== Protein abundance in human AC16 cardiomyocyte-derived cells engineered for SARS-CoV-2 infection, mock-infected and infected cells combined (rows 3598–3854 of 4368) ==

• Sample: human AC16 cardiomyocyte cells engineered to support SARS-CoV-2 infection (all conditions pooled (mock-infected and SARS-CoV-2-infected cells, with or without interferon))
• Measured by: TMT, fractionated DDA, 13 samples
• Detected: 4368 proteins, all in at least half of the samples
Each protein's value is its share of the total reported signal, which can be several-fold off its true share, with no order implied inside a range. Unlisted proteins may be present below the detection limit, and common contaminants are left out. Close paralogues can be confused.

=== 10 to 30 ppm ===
gene	protein
AAGAB	Alpha- and gamma-adaptin-binding protein p34
AASDHPPT	L-aminoadipate-semialdehyde dehydrogenase-phosphopantetheinyl transferase
AATF	Protein AATF
ACBD6	Acyl-CoA-binding domain-containing protein 6
ACP2	Lysosomal acid phosphatase
ADA	Adenosine deaminase
ADAMTS1	A disintegrin and metalloproteinase with thrombospondin motifs 1
AFF4	AF4/FMR2 family member 4
AKT2	RAC-beta serine/threonine-protein kinase
ALDH4A1	Delta-1-pyrroline-5-carboxylate dehydrogenase, mitochondrial
ANAPC5	Anaphase-promoting complex subunit 5
ANKRD52	Serine/threonine-protein phosphatase 6 regulatory ankyrin repeat subunit C
APPL1	DCC-interacting protein 13-alpha
ARF5	ADP-ribosylation factor 5
ARHGAP18	Rho GTPase-activating protein 18
ARHGEF10	Rho guanine nucleotide exchange factor 10
ARMCX2	Armadillo repeat-containing X-linked protein 2
ATP6V1D	V-type proton ATPase subunit D
BAZ1A	Bromodomain adjacent to zinc finger domain protein 1A
BID	BH3-interacting domain death agonist
BIN3	Bridging integrator 3
BIRC6	Dual E2 ubiquitin-conjugating enzyme/E3 ubiquitin-protein ligase BIRC6
BORCS6	BLOC-1-related complex subunit 6
BPTF	Nucleosome-remodeling factor subunit BPTF
BRD1	Bromodomain-containing protein 1
CALCOCO1	Calcium-binding and coiled-coil domain-containing protein 1
CD99	CD99 antigen
CDC25B	M-phase inducer phosphatase 2
CDK12	Cyclin-dependent kinase 12
CDK17	Cyclin-dependent kinase 17
CDKN2C	Cyclin-dependent kinase 4 inhibitor C
CDR2	Cerebellar degeneration-related protein 2
CENPE	Centromere-associated protein E
CEP128	Centrosomal protein of 128 kDa
CEP85	Centrosomal protein of 85 kDa
CFAP298	Cilia- and flagella-associated protein 298
CHD1L	Chromodomain-helicase-DNA-binding protein 1-like
CHTF18	Chromosome transmission fidelity protein 18 homolog
CIC	Protein capicua homolog
CMC2	COX assembly mitochondrial protein 2 homolog
CNOT10	CCR4-NOT transcription complex subunit 10
CNOT9	CCR4-NOT transcription complex subunit 9
CNTNAP1	Contactin-associated protein 1
COG1	Conserved oligomeric Golgi complex subunit 1
COG7	Conserved oligomeric Golgi complex subunit 7
COL12A1	Collagen alpha-1(XII) chain
CREBBP	CREB-binding protein
CTDP1	RNA polymerase II subunit A C-terminal domain phosphatase
CTHRC1	Collagen triple helix repeat-containing protein 1
CYP51A1	Lanosterol 14-alpha demethylase
DARS2	Aspartate--tRNA ligase, mitochondrial
DCP1B	mRNA-decapping enzyme 1B
DDRGK1	DDRGK domain-containing protein 1
DDX10	Probable ATP-dependent RNA helicase DDX10
DDX31	ATP-dependent DNA helicase DDX31
DENND4C	DENN domain-containing protein 4C
DMAP1	DNA methyltransferase 1-associated protein 1
DOK1	Docking protein 1
ECHDC1	Ethylmalonyl-CoA decarboxylase
EEF2K	Eukaryotic elongation factor 2 kinase
EML3	Echinoderm microtubule-associated protein-like 3
ENOPH1	Enolase-phosphatase E1
EPN2	Epsin-2
ERAL1	GTPase Era, mitochondrial
ERCC3	General transcription and DNA repair factor IIH helicase/translocase subunit XPB
ERCC4	DNA repair endonuclease XPF
ERCC6L	DNA excision repair protein ERCC-6-like
ERLEC1	Endoplasmic reticulum lectin 1
ERRFI1	ERBB receptor feedback inhibitor 1
FAH	Fumarylacetoacetase
FAM111A	Serine protease FAM111A
FARP1	FERM, ARHGEF and pleckstrin domain-containing protein 1
FBXL18	F-box/LRR-repeat protein 18
FGD4	FYVE, RhoGEF and PH domain-containing protein 4
FNTA	Protein farnesyltransferase/geranylgeranyltransferase type-1 subunit alpha
FOXC2/FOXS1/FOXC1	Forkhead box protein C2
GALK2	N-acetylgalactosamine kinase
GAN	Gigaxonin
GBA1	Lysosomal acid glucosylceramidase
GCLC	Glutamate--cysteine ligase catalytic subunit
GPALPP1	GPALPP motifs-containing protein 1
GPSM1	G-protein-signaling modulator 1
GSK3A	Glycogen synthase kinase-3 alpha
GUSB	Beta-glucuronidase
HACL1	2-hydroxyacyl-CoA lyase 1
HEATR5B	HEAT repeat-containing protein 5B
HLTF	Helicase-like transcription factor
HTATIP2	Protein HTATIP2
INTS5	Integrator complex subunit 5
ISCU	Iron-sulfur cluster assembly enzyme ISCU
ISOC2	Isochorismatase domain-containing protein 2
ITGB5	Integrin beta-5
JUN	Transcription factor Jun
KEAP1	Kelch-like ECH-associated protein 1
KIAA1191	Putative monooxygenase p33MONOX
KIF13B	Kinesin-like protein KIF13B
KLC4	Kinesin light chain 4
LAMTOR4	Ragulator complex protein LAMTOR4
LENG1	Leukocyte receptor cluster member 1
LGMN	Legumain
LHPP	Phospholysine phosphohistidine inorganic pyrophosphate phosphatase
LRRC8A	Volume-regulated anion channel subunit LRRC8A
LRRFIP2	Leucine-rich repeat flightless-interacting protein 2
MAEA	E3 ubiquitin-protein transferase MAEA
MAK16	Protein MAK16 homolog
MAP3K7CL	MAP3K7 C-terminal-like protein
MAU2	MAU2 chromatid cohesion factor homolog
MCM3AP	Germinal-center associated nuclear protein
MED10	Mediator of RNA polymerase II transcription subunit 10
MED8	Mediator of RNA polymerase II transcription subunit 8
METTL13	eEF1A lysine and N-terminal methyltransferase
MICU2	Calcium uptake protein 2, mitochondrial
MLH1	DNA mismatch repair protein Mlh1
MORC2	ATPase MORC2
MPP1	55 kDa erythrocyte membrane protein
MRFAP1	MORF4 family-associated protein 1
MRPS15	Small ribosomal subunit protein uS15m
MRPS18B	Small ribosomal subunit protein mS40
MRPS27	Small ribosomal subunit protein mS27
MTMR3	Phosphatidylinositol-3,5-bisphosphate 3-phosphatase MTMR3
MTOR	Serine/threonine-protein kinase mTOR
MVK	Mevalonate kinase
NAB2	NGFI-A-binding protein 2
NCKIPSD	NCK-interacting protein with SH3 domain
NDUFB5	NADH dehydrogenase [ubiquinone] 1 beta subcomplex subunit 5, mitochondrial
NELFCD	Negative elongation factor C/D
NFAT5	Nuclear factor of activated T-cells 5
NFATC2IP	NFATC2-interacting protein
NFKBIB	NF-kappa-B inhibitor beta
NIPBL	Nipped-B-like protein
NOL8	Nucleolar protein 8
NOPCHAP1	NOP protein chaperone 1
NTPCR	Cancer-related nucleoside-triphosphatase
NUBP1	Cytosolic Fe-S cluster assembly factor NUBP1
NUDT4B/NUDT4/NUDT11/…	Diphosphoinositol polyphosphate phosphohydrolase NUDT4B
NUP188	Nucleoporin NUP188
NXN	Nucleoredoxin
OARD1	ADP-ribose glycohydrolase OARD1
OAS3	2'-5'-oligoadenylate synthase 3
ORC4	Origin recognition complex subunit 4
PARP4	Protein mono-ADP-ribosyltransferase PARP4
PDHX	Pyruvate dehydrogenase protein X component, mitochondrial
PDK1	[Pyruvate dehydrogenase (acetyl-transferring)] kinase isozyme 1, mitochondrial
PHF1	PHD finger protein 1
PI4K2A	Phosphatidylinositol 4-kinase type 2-alpha
PIGT	GPI-anchor transamidase component PIGT
PKMYT1	Membrane-associated tyrosine- and threonine-specific cdc2-inhibitory kinase
PKP4	Plakophilin-4
PMF1	Polyamine-modulated factor 1
PMS2/PMS2CL	Mismatch repair endonuclease PMS2
POLR1A	DNA-directed RNA polymerase I subunit RPA1
POLR2M	DNA-directed RNA polymerase II subunit GRINL1A, isoforms 4/5
POP4	Ribonuclease P protein subunit p29
PPIP5K2	Inositol hexakisphosphate and diphosphoinositol-pentakisphosphate kinase 2
PREB	Guanine nucleotide-exchange factor SEC12
PRIM1	DNA primase small subunit
PRPF39	Pre-mRNA-processing factor 39
PSME4	Proteasome activator complex subunit 4
PTDSS2	Phosphatidylserine synthase 2
PTX3	Pentraxin-related protein PTX3
PYCR3	Pyrroline-5-carboxylate reductase 3
QNG1	Queuosine 5'-phosphate N-glycosylase/hydrolase
RAB27A/RAB27B	Ras-related protein Rab-27A
RAB5A	Ras-related protein Rab-5A
RABEPK	Rab9 effector protein with kelch motifs
RASAL2	Ras GTPase-activating protein nGAP
RC3H1	Roquin-1
RER1	Protein RER1
RICTOR	Rapamycin-insensitive companion of mTOR
RIOK3	Serine/threonine-protein kinase RIO3
RIOX1	Ribosomal oxygenase 1
RIPK2	Receptor-interacting serine/threonine-protein kinase 2
RPIA	Ribose-5-phosphate isomerase
RPRD1A	Regulation of nuclear pre-mRNA domain-containing protein 1A
RPS6KA4/RPS6KA5	Ribosomal protein S6 kinase alpha-4
RPTOR	Regulatory-associated protein of mTOR
RSRC1	Serine/Arginine-related protein 53
RSRC2	Arginine/serine-rich coiled-coil protein 2
RWDD4	RWD domain-containing protein 4
SAMD4A	Protein Smaug homolog 1
SBNO1	Protein strawberry notch homolog 1
SCAMP1	Secretory carrier-associated membrane protein 1
SCLY	Selenocysteine lyase
SEC61A1	Protein transport protein Sec61 subunit alpha isoform 1
SELENBP1	Methanethiol oxidase
SELENOF	Selenoprotein F
SELENOH	Selenoprotein H
SENP5	Sentrin-specific protease 5
SETD2	Histone-lysine N-methyltransferase SETD2
SGTB	Small glutamine-rich tetratricopeptide repeat-containing protein beta
SH2B1	SH2B adapter protein 1
SH3PXD2B	SH3 and PX domain-containing protein 2B
SIRPA/SIRPB1	Tyrosine-protein phosphatase non-receptor type substrate 1
SKA1	SKA complex subunit 1
SLC25A12	Electrogenic aspartate/glutamate antiporter SLC25A12, mitochondrial
SMG1	Serine/threonine-protein kinase SMG1
SPOUT1	28S rRNA (uridine-N(3))-methyltransferase
SPTLC2	Serine palmitoyltransferase 2
STARD7	StAR-related lipid transfer protein 7, mitochondrial
STK39	STE20/SPS1-related proline-alanine-rich protein kinase
STRN3	Striatin-3
STX18	Syntaxin-18
SURF1	Surfeit locus protein 1
TADA3	Transcriptional adapter 3
TAF1/TAF1L	Transcription initiation factor TFIID subunit 1
TAF4	Transcription initiation factor TFIID subunit 4
TAF5	Transcription initiation factor TFIID subunit 5
TANC2	Protein TANC2
TBC1D4	TBC1 domain family member 4
TBL1X/TBL1Y	F-box-like/WD repeat-containing protein TBL1X
TEX2	Testis-expressed protein 2
TINF2	TERF1-interacting nuclear factor 2
TMED9	Transmembrane emp24 domain-containing protein 9
TMEM11	Transmembrane protein 11, mitochondrial
TMEM126A	Transmembrane protein 126A
TNFAIP8	Tumor necrosis factor alpha-induced protein 8
TRAPPC3	Trafficking protein particle complex subunit 3
TRMT1L	tRNA (guanine(27)-N(2))-dimethyltransferase
TRMT2A	tRNA (uracil-5-)-methyltransferase homolog A
TSSC4	U5 small nuclear ribonucleoprotein TSSC4
TTL	Tubulin--tyrosine ligase
TUBGCP3	Gamma-tubulin complex component 3
UBA52	Ubiquitin-ribosomal protein eL40 fusion protein
UBE3A	Ubiquitin-protein ligase E3A
UFSP2	Ufm1-specific protease 2
UGCG	Ceramide glucosyltransferase
UNC119B/UNC119	Protein unc-119 homolog B
USE1	Vesicle transport protein USE1
USP11	Ubiquitin carboxyl-terminal hydrolase 11
USP22	Ubiquitin carboxyl-terminal hydrolase 22
USP24	Ubiquitin carboxyl-terminal hydrolase 24
USP47	Ubiquitin carboxyl-terminal hydrolase 47
UTP20	Small subunit processome component 20 homolog
UTP25	U3 small nucleolar RNA-associated protein 25 homolog
VPS16	Vacuolar protein sorting-associated protein 16 homolog
WASHC5	WASH complex subunit 5
WDR37	WD repeat-containing protein 37
WDR77	Methylosome protein WDR77
WIPI2	WD repeat domain phosphoinositide-interacting protein 2
YARS2	Tyrosine--tRNA ligase, mitochondrial
ZBTB11	Zinc finger and BTB domain-containing protein 11
ZC3H13	Zinc finger CCCH domain-containing protein 13
ZC3H8	Zinc finger CCCH domain-containing protein 8
ZCCHC3	Zinc finger CCHC domain-containing protein 3
ZFAND5	AN1-type zinc finger protein 5
ZFTRAF1	Zinc finger TRAF-type-containing protein 1
ZFY/ZFX/ZNF711	Zinc finger Y-chromosomal protein
ZKSCAN8	Zinc finger protein with KRAB and SCAN domains 8
ZMIZ1/ZMIZ2	Zinc finger MIZ domain-containing protein 1
ZMYM4	Zinc finger MYM-type protein 4
ZNF24	Zinc finger protein 24
ZNF316	Zinc finger protein 316
ZNF318	Zinc finger protein 318
ZNF444	Zinc finger protein 444
ZNF668	Zinc finger protein 668
ZNF696	Zinc finger protein 696
ZNF768	Zinc finger protein 768